## Stmn1, Stathmin, Rattus norvegicus

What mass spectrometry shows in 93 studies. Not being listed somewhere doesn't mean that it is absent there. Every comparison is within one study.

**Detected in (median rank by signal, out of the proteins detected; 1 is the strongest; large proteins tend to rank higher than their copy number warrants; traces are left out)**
  spermatocytes: rank 35 of 4300 (1 study)
  spermatids: rank 58 of 4200 (1 study)
  cerebral cortex: rank 70 of 3900 (1 study)
  trigeminal ganglion: rank 92 of 4800 (1 study)
  visual cortex: rank 61 of 1900 (1 study)
  heart primordium: rank 140 of 7200 (1 study)
  cerebellar white matter: rank 120 of 4900 (1 study)
  cortical neurons: rank 110 of 3300 (2 studies, 66 to 150)
  cultured neuronal cells: rank 150 of 6300 (1 study)
  primitive heart tube: rank 190 of 7100 (1 study)
  spleen: rank 120 of 2600 (1 study)
  INS-1 cells: rank 190 of 5000 (1 study)
  thymus: rank 180 of 3800 (1 study)
  spinal cord: rank 220 of 5500 (4 studies, 180 to 370)
  nucleus accumbens: rank 230 of 5900 (2 studies, 230 to 240)
  INS-1 832/13 cells: rank 170 of 3200 (1 study)
  cerebellum molecular layer: rank 240 of 5100 (1 study)
  brain: rank 260 of 3200 (9 studies, middle half 180 to 280)
  oligodendrocyte precursor cells: rank 260 of 3400 (1 study)
  medial prefrontal cortex: rank 320 of 4500 (1 study)
  testis: rank 290 of 3000 (4 studies, 130 to 370)
  hippocampus: rank 350 of 4200 (10 studies, middle half 270 to 480)
  Sertoli cells: rank 360 of 4400 (1 study)
  frontal cortex: rank 450 of 5800 (2 studies, 150 to 750)
  neocortex: rank 360 of 3300 (1 study)
  astrocytes: rank 380 of 3700 (1 study)
  retina: rank 150 of 520 (2 studies, 110 to 180)
  PC12 cells: rank 400 of 3600 (3 studies, 53 to 540)
  neurointermediate lobe of pituitary: rank 600 of 7400 (2 studies, 430 to 770)
  medial amygdala: rank 470 of 4500 (1 study)
  lung: rank 600 of 5100 (3 studies, 460 to 980)
  right ventricle: rank 790 of 5300 (1 study)
  atrial cardiomyocytes: rank 740 of 4400 (1 study)
  C6 cells: rank 380 of 1100 (2 studies, 300 to 450)
  left atrium: rank 870 of 5600 (1 study)
  ependymal cells: rank 410 of 1100 (1 study)
  lateral septum: rank 750 of 3800 (1 study)
  left ventricle: rank 920 of 5400 (1 study)
  cardiomyocytes: rank 770 of 3500 (4 studies, 600 to 1700)
  right atrium: rank 1000 of 5700 (1 study)
  R28 cells: rank 900 of 4200 (1 study)
  spinal dorsal horn: rank 650 of 1700 (1 study)
  cardiac fibroblasts: rank 960 of 2800 (1 study)
  bone marrow mesenchymal stromal cells: rank 1600 of 7300 (1 study)
  heart: rank 1300 of 4100 (8 studies, middle half 820 to 1700)
  submandibular gland: rank 1300 of 4700 (1 study)
  RCS cells: rank 1200 of 3400 (1 study)
  NR8383 cells: rank 730 of 1300 (1 study)
  INS-1E cells: rank 1900 of 6300 (2 studies, 240 to 3500)
  kidney: rank 1600 of 4000 (6 studies, 830 to 1800)
  urine: rank 1200 of 1900 (1 study)
  ovary: rank 1400 of 2400 (1 study)
  cochlea: rank 1300 of 2000 (1 study)
  liver: rank 1800 of 3000 (4 studies, 740 to 2900)
  heart left ventricle: rank 2000 of 3300 (3 studies, 920 to 2100)
  kidney tubules: rank 2900 of 5900 (1 study)
  glomerulus: rank 3900 of 6200 (1 study)

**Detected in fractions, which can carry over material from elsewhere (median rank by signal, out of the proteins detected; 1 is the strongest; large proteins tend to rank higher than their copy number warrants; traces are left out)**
  cultured neuronal cells, culture medium: rank 180 of 2900 (1 study)
  C6 cells, culture medium: rank 190 of 630 (1 study)
  striatum, membranes: rank 470 of 2400 (1 study)
  frontal cortex, synaptosomes: rank 880 of 6700 (1 study)
  cultured neurons, membranes: rank 530 of 2300 (1 study)
  INS-1E cells, cytoplasm: rank 1200 of 6800 (1 study)
  L6 myoblasts, membranes: rank 1200 of 6200 (1 study)
  hippocampus, synaptoneurosomes: rank 970 of 3800 (1 study)

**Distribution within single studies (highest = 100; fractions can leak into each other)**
  brain 100, spleen 60, testis 58, lung 18, down to liver 3
  testis 100, lung 33, kidney 18, skeletal muscle 8
  tumor cell spheroids 100, microvascular fragment spheroids 14, angiotumoroids 11
  fractions of INS-1E cells: cytoplasm 100, whole 19, nucleus 1, membranes 1

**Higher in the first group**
  ventricular heart tissue of 3-week-old rats | Rbm20 knockout vs wild type | 1.9-fold (n=8)
  liver of adult female Wistar rats | pregnancy (day 18 of gestation) vs non-pregnant | 3.1-fold (n=7)
  neonatal rat ventricular myocytes in culture | Tbx18 transduction vs GFP transduction | 1.5-fold (n=5)

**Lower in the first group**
  angiotumoroids of primary rat breast tumor cells co-cultured with adipose-derived microvascular fragments in low-attachment culture vs spheroids of primary rat breast tumor cells grown in low-attachment culture | angiotumoroid (tumor cells plus microvascular fragments) vs tumor cell spheroid | 6.8-fold (n=4)
  right cerebral cortex of adult rats | MCAO with 7 days reperfusion vs sham | 1.7-fold (n=4)
  membrane-enriched fraction of rat L6 myoblast cell line differentiated into myotubes | 3 days of differentiation vs undifferentiated myoblasts | 2.4-fold (n=3)
  membrane-enriched fraction of rat L6 myoblast cell line differentiated into myotubes | 7-day myotubes vs undifferentiated myoblasts | 3.7-fold (n=3)

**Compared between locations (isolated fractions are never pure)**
  Rattus norvegicus brain | synaptic vesicle fraction vs synaptosome fraction | 25-fold lower (n=3)
  Rattus norvegicus | brain vs liver | 13-fold higher (n=3)
  Rattus norvegicus INS-1E cells | cytoplasm vs total lysate | 3.7-fold higher (n=3)
  Rattus norvegicus INS-1E cells | membrane fraction vs total lysate | 37-fold lower (n=3)
  Rattus norvegicus INS-1E cells | nucleus vs total lysate | 18-fold lower (n=3)
  Rattus norvegicus | kidney vs liver | 2.7-fold higher (n=3)
  Rattus norvegicus | liver vs brain | 37-fold lower (n=8, technical repeats)
  Rattus norvegicus | lung vs kidney | 1.7-fold higher (n=4)
  Rattus norvegicus | leg muscle vs kidney | 2.1-fold lower (n=4)
  Rattus norvegicus | testis vs liver, both fresh frozen | 18-fold higher (n=4)
  Rattus norvegicus | testis vs kidney | 5.7-fold higher (n=4)
  Rattus norvegicus | testis vs liver | 6.7-fold higher (n=3)

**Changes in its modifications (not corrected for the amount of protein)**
  S38 phosphorylation (P13668): differentiated rat L6 myotubes | hyperosmotic stress vs untreated | 2.6-fold higher (n=3)
  S63 phosphorylation (P13668): rat cardiac cells in an in vitro model of myocardial hypertrophy and fibrosis | myocardial hypertrophy and fibrosis model vs control | 1.8-fold higher (n=3)
  S63 phosphorylation (P13668): differentiated rat L6 myotubes | hyperosmotic stress vs untreated | 5.4-fold higher (n=3)